## Protein abundance in wild-type Corynebacterium glutamicum ATCC 13032 cells (rows 1–421 of 1263)

Whole cells of the wild-type soil bacterium Corynebacterium glutamicum ATCC 13032, an actinobacterium widely used for industrial amino acid production, were lysed and their total protein digested for label-free proteomics. These cells served as the reference strain in a study of translation elongation factor P.

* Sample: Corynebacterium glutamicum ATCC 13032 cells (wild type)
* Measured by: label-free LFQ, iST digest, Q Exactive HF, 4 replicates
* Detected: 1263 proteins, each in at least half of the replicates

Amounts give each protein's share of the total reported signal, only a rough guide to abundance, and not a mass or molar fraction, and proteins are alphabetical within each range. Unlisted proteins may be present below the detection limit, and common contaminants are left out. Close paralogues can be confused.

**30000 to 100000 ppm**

| gene | name |
| --- | --- |
| tuf | Elongation factor Tu |

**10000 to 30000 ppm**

| gene | protein |
| --- | --- |
| acn | Aconitate hydratase A |
| Cgl0836 | 3-oxoacyl-(Acyl-carrier-protein) synthase |
| Cgl1359 | Ribosomal protein S1 |
| dnaK | Chaperone protein DnaK |
| eno | Enolase |
| fusA | Elongation factor G |
| gap | Glyceraldehyde-3-phosphate dehydrogenase |
| groEL2 | Chaperonin GroEL 2 |
| icd | Isocitrate dehydrogenase [NADP] |
| rplL | Large ribosomal subunit protein bL12 |
| tsf | Elongation factor Ts |

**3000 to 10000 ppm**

| gene | name |
| --- | --- |
| aceE | Pyruvate dehydrogenase E1 component |
| aceF | Dihydrolipoyllysine-residue acetyltransferase component of pyruvate dehydrogenase complex |
| argG | Argininosuccinate synthase |
| atpA | ATP synthase subunit alpha |
| atpD | ATP synthase subunit beta |
| atpF | ATP synthase subunit b |
| Cgl0034 | Peptidyl-prolyl cis-trans isomerase |
| Cgl0255 | Catalase |
| Cgl0700 | Acyl coenzyme A carboxylase |
| Cgl0810 | ABC-type transporter, periplasmic component |
| Cgl1098 | Predicted membrane GTPase involved in stress response |
| Cgl1452 | 6-phosphogluconate dehydrogenase, decarboxylating |
| Cgl1465 | NADH dehydrogenase, FAD-containing subunit |
| Cgl1574 | Transketolase |
| Cgl2214 | Glutamine synthetase |
| Cgl2495 | 3-oxoacyl-(Acyl-carrier-protein) synthase |
| Cgl2562 | Cysteine synthase |
| Cgl2569 | Acetyl-CoA hydrolase |
| Cgl2674 | L-2.3-butanediol dehydrogenase |
| Cgl2927 | Superoxide dismutase |
| fba | Fructose-bisphosphate aldolase |
| fumC | Fumarate hydratase class II |
| gltA | Citrate synthase |
| glyQS | Glycine--tRNA ligase |
| groES | Co-chaperonin GroES |
| grpE | Protein GrpE |
| ilvC | Ketol-acid reductoisomerase (NADP(+)) |
| ndk | Nucleoside diphosphate kinase |
| odhA | 2-oxoglutarate dehydrogenase E1/E2 component |
| pdxS | Pyridoxal 5'-phosphate synthase subunit PdxS |
| pgk | Phosphoglycerate kinase |
| purL | Phosphoribosylformylglycinamidine synthase subunit PurL |
| pyk | Pyruvate kinase |
| rplA | Large ribosomal subunit protein uL1 |
| rplB | Large ribosomal subunit protein uL2 |
| rplC | Large ribosomal subunit protein uL3 |
| rplD | Large ribosomal subunit protein uL4 |
| rplE | Large ribosomal subunit protein uL5 |
| rplF | Large ribosomal subunit protein uL6 |
| rplJ | Large ribosomal subunit protein uL10 |
| rplM | Large ribosomal subunit protein uL13 |
| rplO | Large ribosomal subunit protein uL15 |
| rplQ | Large ribosomal subunit protein bL17 |
| rplV | Large ribosomal subunit protein uL22 |
| rplX | Large ribosomal subunit protein uL24 |
| rpmE2 | Large ribosomal subunit protein bL31B |
| rpoA | DNA-directed RNA polymerase subunit alpha |
| rpoB | DNA-directed RNA polymerase subunit beta |
| rpoC | DNA-directed RNA polymerase subunit beta' |
| rpsB | Small ribosomal subunit protein uS2 |
| rpsC | Small ribosomal subunit protein uS3 |
| rpsD | Small ribosomal subunit protein uS4 |
| rpsE | Small ribosomal subunit protein uS5 |
| rpsF | Small ribosomal subunit protein bS6 |
| rpsG | Small ribosomal subunit protein uS7 |
| rpsH | Small ribosomal subunit protein uS8 |
| rpsI | Small ribosomal subunit protein uS9 |
| rpsJ | Small ribosomal subunit protein uS10 |
| rpsM | Small ribosomal subunit protein uS13 |
| rpsO | Small ribosomal subunit protein uS15 |
| rpsP | Small ribosomal subunit protein bS16 |
| rpsQ | Small ribosomal subunit protein uS17 |
| rpsS | Small ribosomal subunit protein uS19 |
| tig | Trigger factor |
| tpiA | Triosephosphate isomerase |

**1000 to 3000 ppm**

| gene | name |
| --- | --- |
| adk | Adenylate kinase |
| ahcY | Adenosylhomocysteinase |
| alaS | Alanine--tRNA ligase |
| argS | Arginine--tRNA ligase |
| asd | Aspartate-semialdehyde dehydrogenase |
| aspS | Aspartate--tRNA(Asp/Asn) ligase |
| atpG | ATP synthase gamma chain |
| atpH | ATP synthase subunit delta |
| carB | Carbamoyl phosphate synthase large chain |
| Cgl0174 | Cold shock proteins |
| Cgl0190 | FAD/FMN-containing dehydrogenases |
| Cgl0243 | Nucleoid-associated protein Cgl0243/cg0297 |
| Cgl0282 | Putative translation initiation inhibitor |
| Cgl0308 | Cold shock proteins |
| Cgl0319 | Zn-dependent alcohol dehydrogenases, class III |
| Cgl0371 | Succinate dehydrogenase/fumarate reductase, flavoprotein subunits |
| Cgl0396 | DUF2505 domain-containing protein |
| Cgl0604 | IMP dehydrogenase/GMP reductase |
| Cgl0637 | ABC-type transporter, periplasmic component |
| Cgl0707 | Detergent sensitivity rescuer dtsR2 |
| Cgl0746 | Phosphomannomutase |
| Cgl0759 | Ribosome-associated protein Y (PSrp-1) |
| Cgl0818 | Uncharacterized protein |
| Cgl0828 | Phosphoserine aminotransferase |
| Cgl1284 | D-3-phosphoglycerate dehydrogenase |
| Cgl1308 | Alpha-1,4 glucan phosphorylase |
| Cgl1370 | Universal stress protein UspA and related nucleotide-binding proteins |
| Cgl1374 | DoxX family protein |
| Cgl1562 | ABC-type transporter, ATPase component |
| Cgl1563 | Predicted membrane components of an uncharacterized iron-regulated ABC-type transporter SufB |
| Cgl1564 | Predicted membrane components of an uncharacterized iron-regulated ABC-type transporter SufB |
| Cgl1607 | Integration host factor-like helix-two turn-helix domain-containing protein |
| Cgl1933 | Phosphoenolpyruvate-protein phosphotransferase |
| Cgl1961 | Phage shock protein A (IM30), suppresses sigma54-dependent transcription |
| Cgl2076 | Cell division initiation protein |
| Cgl2150 | Cell division initiation protein |
| Cgl2196 | Asparagine synthase (Glutamine-hydrolyzing) or lysozyme insensitivity protein LtsA |
| Cgl2297 | 4-alpha-glucanotransferase |
| Cgl2454 | ABC-type transporter, duplicated ATPase component |
| Cgl2461 | ABC-type transporter, periplasmic component |
| Cgl2525 | Ribonucleoside-diphosphate reductase subunit beta |
| Cgl2526 | Ferritin |
| Cgl2530 | Ribonucleoside-diphosphate reductase |
| Cgl2607 | Two-component system, response regulators consisting of a CheY-like receiver domain and a HTH DNA-binding domain |
| Cgl2670 | Carbonic anhydrase |
| Cgl2678 | ATPases with chaperone activity, ATP-binding subunit |
| Cgl2723 | Tubulin-like protein |
| Cgl2754 | NADPH-dependent glutamate synthase beta chain and related oxidoreductases |
| Cgl2872 | Acyl-CoA synthetases (AMP-forming)/AMP-acid ligases II |
| Cgl2906 | DUF5926 domain-containing protein |
| Cgl3079 | Hydroxymethylpyrimidine/phosphomethylpyrimidine kinase |
| clpB | Chaperone protein ClpB |
| clpP1 | ATP-dependent Clp protease proteolytic subunit 1 |
| ctaC | Cytochrome c oxidase subunit 2 |
| deaD | ATP-dependent RNA helicase DeaD |
| efp | Elongation factor P |
| folD | Bifunctional protein FolD |
| ftsZ | Cell division protein FtsZ |
| gatA | Glutamyl-tRNA(Gln) amidotransferase subunit A |
| gatB | Aspartyl/glutamyl-tRNA(Asn/Gln) amidotransferase subunit B |
| gdh | NADP-specific glutamate dehydrogenase |
| glmM | Phosphoglucosamine mutase |
| glmS | Glutamine--fructose-6-phosphate aminotransferase [isomerizing] |
| gltX | Glutamate--tRNA ligase |
| glxR | CRP-like cAMP-activated global transcriptional regulator |
| glyA | Serine hydroxymethyltransferase |
| gpmA | 2,3-bisphosphoglycerate-dependent phosphoglycerate mutase |
| greA | Transcription elongation factor GreA |
| guaA | GMP synthase [glutamine-hydrolyzing] |
| guaB | Inosine-5-monophosphate dehydrogenase |
| gyrA | DNA gyrase subunit A |
| gyrB | DNA gyrase subunit B |
| hisS | Histidine--tRNA ligase |
| ileS | Isoleucine--tRNA ligase |
| infB | Translation initiation factor IF-2 |
| ispG | 4-hydroxy-3-methylbut-2-en-1-yl diphosphate synthase (flavodoxin) |
| leuA | 2-isopropylmalate synthase |
| leuS | Leucine--tRNA ligase |
| lpd | Dihydrolipoyl dehydrogenase |
| metG | Methionine--tRNA ligase |
| mqo | Malate:quinone oxidoreductase |
| odhI | Oxoglutarate dehydrogenase inhibitor |
| pckG | Phosphoenolpyruvate carboxykinase [GTP] |
| pgi | Glucose-6-phosphate isomerase |
| pheT | Phenylalanine--tRNA ligase beta subunit |
| pnp | Polyribonucleotide nucleotidyltransferase |
| ppa | Inorganic pyrophosphatase |
| ppc | Phosphoenolpyruvate carboxylase |
| prfA | Peptide chain release factor 1 |
| proS | Proline--tRNA ligase |
| prs | Ribose-phosphate pyrophosphokinase |
| purD | Phosphoribosylamine--glycine ligase |
| purH | Bifunctional purine biosynthesis protein PurH |
| purQ | Phosphoribosylformylglycinamidine synthase subunit PurQ |
| purS | Phosphoribosylformylglycinamidine synthase subunit PurS |
| qcrA | Cytochrome bc1 complex Rieske iron-sulfur subunit |
| qcrB | Cytochrome bc1 complex cytochrome b subunit |
| rho | Transcription termination factor Rho |
| rnj | Ribonuclease J |
| rplI | Large ribosomal subunit protein bL9 |
| rplK | Large ribosomal subunit protein uL11 |
| rplN | Large ribosomal subunit protein uL14 |
| rplP | Large ribosomal subunit protein uL16 |
| rplR | Large ribosomal subunit protein uL18 |
| rplS | Large ribosomal subunit protein bL19 |
| rplT | Large ribosomal subunit protein bL20 |
| rplU | Large ribosomal subunit protein bL21 |
| rplY | Large ribosomal subunit protein bL25 |
| rpmA | Large ribosomal subunit protein bL27 |
| rpmB | Large ribosomal subunit protein bL28 |
| rpmC | Large ribosomal subunit protein uL29 |
| rpmF | Large ribosomal subunit protein bL32 |
| rpsK | Small ribosomal subunit protein uS11 |
| rpsL | Small ribosomal subunit protein uS12 |
| rpsR | Small ribosomal subunit protein bS18 |
| rpsT | Small ribosomal subunit protein bS20 |
| secA1 | Protein translocase subunit SecA 1 |
| tal | Transaldolase |
| thrS | Threonine--tRNA ligase |
| thtR | Thiosulfate sulfurtransferase |
| tpx | Thiol peroxidase |
| tyrS | Tyrosine--tRNA ligase |
| valS | Valine--tRNA ligase |

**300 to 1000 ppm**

| gene | description |
| --- | --- |
| acpP | Acyl carrier protein |
| argH | Argininosuccinate lyase |
| aroA | 3-phosphoshikimate 1-carboxyvinyltransferase |
| aroB | 3-dehydroquinate synthase |
| atpB | ATP synthase subunit a |
| atpC | ATP synthase epsilon chain |
| carA | Carbamoyl phosphate synthase small chain |
| Cgl0003 | DNA polymerase III subunit beta |
| Cgl0009 | Uncharacterized protein |
| Cgl0033 | Late embryogenesis abundant protein |
| Cgl0136 | DUF885 domain-containing protein |
| Cgl0155 | Predicted metalloendopeptidase |
| Cgl0187 | Hypothetical membrane protein |
| Cgl0189 | Dehydrogenases with different specificities (Related to short-chain alcohol dehydrogenases) |
| Cgl0229 | CsbD-like domain-containing protein |
| Cgl0240 | Aspartate aminotransferase |
| Cgl0277 | Uncharacterized ACR |
| Cgl0290 | Zn-dependent hydrolases, including glyoxylases |
| Cgl0298 | Hypothetical membrane protein |
| Cgl0320 | Zn-dependent hydrolases, including glyoxylases |
| Cgl0331 | Zn-dependent alcohol dehydrogenases |
| Cgl0344 | ATPases involved in chromosome partitioning |
| Cgl0348 | Predicted pyridoxal phosphate-dependent enzyme apparently involved in regulation of cell wall biogenesis |
| Cgl0352 | UDP-N-acetylglucosamine enolpyruvyl transferase |
| Cgl0360 | Predicted UDP-glucose 6-dehydrogenase |
| Cgl0367 | UDP-glucose pyrophosphorylase |
| Cgl0372 | Succinate dehydrogenase/fumarate reductase Fe-S protein |
| Cgl0400 | Acyl-CoA synthetases (AMP-forming)/AMP-acid ligases II |
| Cgl0431 | Delta-aminolevulinic acid dehydratase |
| Cgl0473 | Geranylgeranyl pyrophosphate synthase |
| Cgl0535 | Uncharacterized protein |
| Cgl0587 | Alpha/beta hydrolase |
| Cgl0650 | Uncharacterized BCR |
| Cgl0671 | Exonuclease III |
| Cgl0681 | Primosomal protein |
| Cgl0688 | Dihydrolipoamide dehydrogenase/glutathione oxidoreductase and related enzymes |
| Cgl0689 | Pyruvate carboxylase |
| Cgl0703 | DUF3151 domain-containing protein |
| Cgl0706 | Acyl-CoA carboxylase subunit epsilon |
| Cgl0708 | Detergent sensitivity rescuer dtsR1 |
| Cgl0727 | ABC-type transporter, periplasmic component |
| Cgl0729 | ABC-type transporter, ATPase component |
| Cgl0742 | Nucleoside-diphosphate-sugar pyrophosphorylases involved in lipopolysaccharide biosynthesis/translation initiation factor eIF2B subunits |
| Cgl0748 | Phosphomannose isomerase |
| Cgl0761 | HAD family hydrolase |
| Cgl0772 | ATP-binding protein |
| Cgl0782 | Hydrolase |
| Cgl0800 | Archaeal fructose-1,6-bisphosphatase and related enzymes of inositol monophosphatase family |
| Cgl0813 | ABC-type transporter, ATPase component |
| Cgl0820 | Cold shock proteins |
| Cgl0845 | 3-Phosphoadenosine 5-phosphosulfate (PAPS) 3-phosphatase |
| Cgl0879 | Large-conductance mechanosensitive channel |
| Cgl0882 | UDP-glucose pyrophosphorylase |
| Cgl1000 | Uncharacterized protein |
| Cgl1060 | PEP phosphonomutase and related enzymes |
| Cgl1230 | Electron transfer flavoprotein beta-subunit |
| Cgl1231 | Electron transfer flavoprotein alpha-subunit |
| Cgl1257 | ABC-type Fe3+-siderophores transport systems, periplasmic components |
| Cgl1290 | 2-keto-4-pentenoate hydratase/2-oxohepta-3-ene-1,7-dioic acid hydratase (Catechol pathway) |
| Cgl1364 | Inosine-uridine nucleoside N-ribohydrolase |
| Cgl1409 | TPR-repeat-containing protein |
| Cgl1468 | Predicted phosphoribosyltransferases |
| Cgl1487 | Xaa-Pro aminopeptidase |
| Cgl1513 | Uncharacterized protein |
| Cgl1578 | 6-phosphogluconolactonase/Glucosamine-6-phosphate isomerase/deaminase |
| Cgl1620 | Xaa-Pro aminopeptidase |
| Cgl1663 | Probable transcriptional regulatory protein Cgl1663/cg1872 |
| Cgl1899 | Coproheme decarboxylase |
| Cgl1908 | DUF4193 domain-containing protein |
| Cgl1935 | Fructose-1-phosphate kinase and related fructose-6-phosphate kinase (PfkB) |
| Cgl1936 | Phosphotransferase system, fructose-specific IIC component |
| Cgl1977 | Inosine-uridine nucleoside N-ribohydrolase |
| Cgl2017 | Uncharacterized membrane protein Cgl2017/cg2211 |
| Cgl2043 | Predicted RNA binding protein, contains S1 domain |
| Cgl2064 | Uncharacterized protein |
| Cgl2107 | Pullulanase and related glycosidases |
| Cgl2114 | ABC-type transporter, periplasmic component |
| Cgl2129 | Methionine synthase II (Cobalamin-independent) |
| Cgl2178 | Phospho-2-dehydro-3-deoxyheptonate aldolase |
| Cgl2204 | Branched-chain amino acid aminotransferase/4-amino-4-deoxychorismate lyase |
| Cgl2237 | Zn-ribbon protein, possibly nucleic acid-binding |
| Cgl2246 | DUF3052 domain-containing protein |
| Cgl2296 | Long-chain acyl-CoA synthetases (AMP-forming) |
| Cgl2309 | PLP-dependent aminotransferase and cystathionine beta-lyase |
| Cgl2328 | Putative glucose-6-phosphate 1-epimerase |
| Cgl2359 | Aldo/keto reductases, related to diketogulonate reductase |
| Cgl2364 | Ribonucleases G and E |
| Cgl2375 | Folylpolyglutamate synthase |
| Cgl2418 | Uncharacterized protein |
| Cgl2423 | Ribose 5-phosphate isomerase RpiB |
| Cgl2425 | Uncharacterized protein |
| Cgl2426 | Aminopeptidase N |
| Cgl2435 | Alkyl hydroperoxide reductase AhpD |
| Cgl2436 | ABC-type transporter, duplicated ATPase component |
| Cgl2439 | ABC-type transporter, periplasmic component |
| Cgl2446 | Cystathionine beta-lyases/cystathionine gamma-synthases |
| Cgl2451 | Predicted thioesterase |
| Cgl2463 | ABC-type transporter, ATPase component |
| Cgl2488 | DUF3618 domain-containing protein |
| Cgl2522 | Phosphoserine phosphatase |
| Cgl2537 | NADPH:quinone reductase and related Zn-dependent oxidoreductases |
| Cgl2541 | Phosphoglucomutase |
| Cgl2559 | Corrinoid adenosyltransferase |
| Cgl2579 | Ferric nitrobindin-like protein |
| Cgl2581 | Predicted aminomethyltransferase related to GcvT |
| Cgl2596 | Protease II |
| Cgl2598 | Adenylosuccinate lyase |
| Cgl2619 | Predicted hydrolases of the HAD superfamily |
| Cgl2640 | rRNA methylases |
| Cgl2661 | Transcriptional regulators, similar to M. xanthus CarD |
| Cgl2664 | Uncharacterized protein Cgl2664/cg2949 |
| Cgl2710 | Rhodanese-related sulfurtransferases |
| Cgl2726 | Acetylornithine deacetylase/Succinyl-diaminopimelate desuccinylase and related deacylases |
| Cgl2755 | Predicted acyltransferases |
| Cgl2815 | Sulfate adenylyltransferase |
| Cgl2818 | NADPH-dependent glutamate synthase beta chain and related oxidoreductases |
| Cgl2871 | Polyketide synthase modules and related proteins |
| Cgl2882 | Uncharacterized protein |
| Cgl2888 | UDP-galactopyranose mutase |
| Cgl2932 | Uncharacterized protein |
| Cgl2943 | Universal stress protein UspA and related nucleotide-binding proteins |
| Cgl2976 | Thiol-disulfide isomerase and thioredoxins |
| Cgl2988 | Transcriptional regulators |
| Cgl3075 | ABC-type Fe3+-siderophores transport systems, periplasmic components |
| Cgl3090 | Thioredoxin reductase |
| clpP2 | ATP-dependent Clp protease proteolytic subunit 2 |
| cmt1 | Cmt1 |
| cpfC | Coproporphyrin III ferrochelatase |
| csp1 | Protein PS1 |
| ctaD | Cytochrome c oxidase subunit 1 |
| dapA | 4-hydroxy-tetrahydrodipicolinate synthase |
| dapB | 4-hydroxy-tetrahydrodipicolinate reductase |
| ddh | Meso-diaminopimelate D-dehydrogenase |
| ddl | D-alanine--D-alanine ligase |
| der | GTPase Der |
| dnaJ1 | Chaperone protein DnaJ 1 |
| dtxR | Diphtheria toxin repressor |
| dxs | 1-deoxy-D-xylulose-5-phosphate synthase |
| ffh | Signal recognition particle protein |
| folE | GTP cyclohydrolase 1 |
| frr | Ribosome-recycling factor |
| ftsH | ATP-dependent zinc metalloprotease FtsH |
| glmU | Bifunctional protein GlmU |
| glpX | Fructose-1,6-bisphosphatase class 2 |
| hemE | Uroporphyrinogen decarboxylase |
| hisA | 1-(5-phosphoribosyl)-5-[(5-phosphoribosylamino)methylideneamino] imidazole-4-carboxamide isomerase |
| hisD | Histidinol dehydrogenase |
| hisF | Imidazole glycerol phosphate synthase subunit HisF |
| hom | Homoserine dehydrogenase |
| ilvB | Acetolactate synthase large subunit |
| ilvD | Dihydroxy-acid dehydratase |
| infA | Translation initiation factor IF-1 |
| infC | Translation initiation factor IF-3 |
| ldh | L-lactate dehydrogenase |
| lepA | Elongation factor 4 |
| lipA | Lipoyl synthase |
| lysA | Diaminopimelate decarboxylase |
| lysC | Aspartokinase |
| lysS | Lysine--tRNA ligase |
| mca | Mycothiol S-conjugate amidase |
| mdh | Malate dehydrogenase |
| metK | S-adenosylmethionine synthase |
| metY | O-acetyl-L-homoserine sulfhydrylase |
| murC | UDP-N-acetylmuramate--L-alanine ligase |
| murE | UDP-N-acetylmuramoyl-L-alanyl-D-glutamate--2,6-diaminopimelate ligase |
| murG | UDP-N-acetylglucosamine--N-acetylmuramyl-(pentapeptide) pyrophosphoryl-undecaprenol N-acetylglucosamine transferase |
| nagB | Glucosamine-6-phosphate deaminase |
| nusA | Transcription termination/antitermination protein NusA |
| nusG | Transcription termination/antitermination protein NusG |
| obg | GTPase Obg |
| pepA | Probable cytosol aminopeptidase |
| pfkA | ATP-dependent 6-phosphofructokinase |
| pheS | Phenylalanine--tRNA ligase alpha subunit |
| porB | PorB |
| prfC | Peptide chain release factor 3 |
| proA | Gamma-glutamyl phosphate reductase |
| ptsM | PTS system mannose-specific EIIBCA component |
| purA | Adenylosuccinate synthetase |
| purC | Phosphoribosylaminoimidazole-succinocarboxamide synthase |
| purM | Phosphoribosylformylglycinamidine cyclo-ligase |
| purU | Formyltetrahydrofolate deformylase |
| pyrE | Orotate phosphoribosyltransferase |
| pyrH | Uridylate kinase |
| qcrC | Cytochrome bc1 complex cytochrome c subunit |
| rbpA | RNA polymerase-binding protein RbpA |
| recA | Protein RecA |
| rimP | Ribosome maturation factor RimP |
| rlmN | Probable dual-specificity RNA methyltransferase RlmN |
| rnc | Ribonuclease 3 |
| rplW | Large ribosomal subunit protein uL23 |
| rpmG | Large ribosomal subunit protein bL33 |
| rpoZ | DNA-directed RNA polymerase subunit omega |
| rpsN | Small ribosomal subunit protein uS14 |
| rsfS | Ribosomal silencing factor RsfS |
| secY | Protein translocase subunit SecY |
| serS | Serine--tRNA ligase |
| sigA | RNA polymerase sigma factor SigA |
| ssb | Single-stranded DNA-binding protein |
| thrC | Threonine synthase |
| topA | DNA topoisomerase 1 |
| trhO | tRNA uridine(34) hydroxylase |
| trmB | tRNA (guanine-N(7)-)-methyltransferase |
| trpS | Tryptophan--tRNA ligase |
| upp | Uracil phosphoribosyltransferase |
| vdh | Vanillin dehydrogenase |
| ychF | Ribosome-binding ATPase YchF |

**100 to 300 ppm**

| gene | protein name |
| --- | --- |
| Cgl0347 | Predicted nucleoside-diphosphate sugar epimerases |
| Cgl1170 | Uncharacterized BCR |
| Cgl1391 | SGNH hydrolase-type esterase domain-containing protein |
| Cgl1407 | Universal stress protein UspA and related nucleotide-binding proteins |
| Cgl1478 | Glycosyltransferases involved in cell wall biogenesis |
| Cgl2075 | DNA-binding protein |
| Cgl2125 | Malto-oligosyltrehalose trehalohydrolase |
| Cgl2231 | CHAD domain-containing protein |
| Cgl2814 | Sulfate adenylyltransferase subunit 1 |
| cmt2 | Cmt2 |
| prfB | Peptide chain release factor 2 |
| purF | Amidophosphoribosyltransferase |
| pyrC | Dihydroorotase |
| ribH | 6,7-dimethyl-8-ribityllumazine synthase |
| zwf | Glucose-6-phosphate 1-dehydrogenase |

The most abundant proteins are translation factors (EF-Tu, EF-G, EF-Ts) and ribosomal proteins, together with glycolytic and citric acid cycle enzymes and the DnaK and GroEL chaperones. This is the usual profile of a growing bacterium.